## TOMM20, translocase of outer mitochondrial membrane 20 homolog (yeast) in Sus scrofa [A0A5G2QYI5]

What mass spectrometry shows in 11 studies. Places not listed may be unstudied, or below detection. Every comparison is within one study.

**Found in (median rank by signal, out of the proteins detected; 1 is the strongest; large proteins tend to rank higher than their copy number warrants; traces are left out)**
• liver: rank 920 of 5600 (1 study)
• ileum: rank 1200 of 3300 (1 study)
• longissimus dorsi muscle: rank 1800 of 5100 (1 study)
• left atrium: rank 1900 of 5200 (1 study)
• pancreatic ductal organoids: rank 2500 of 8300 (1 study)
• heart left ventricle: rank 1700 of 3500 (1 study)
• kidney: rank 1700 of 3300 (1 study)
• right atrium: rank 2100 of 5200 (1 study)
• lung: rank 2400 of 6100 (1 study)
• pancreas: rank 2600 of 6900 (1 study)
• jejunum: rank 1900 of 3500 (1 study)
• right ventricle: rank 2700 of 5000 (1 study)
• endometrium: rank 2900 of 5100 (1 study)
• left ventricle: rank 3000 of 5000 (1 study)
• pituitary gland: rank 3500 of 6400 (1 study)

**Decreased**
• longissimus dorsi muscle of large-body Lijiang pigs | 6 months vs 0 months old, large-body Lijiang pigs | 1.7x (n=3)

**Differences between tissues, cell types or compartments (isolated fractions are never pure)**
• heart tissue biopsies of pigs | left atrium vs left ventricle | 2.6x higher (n=3)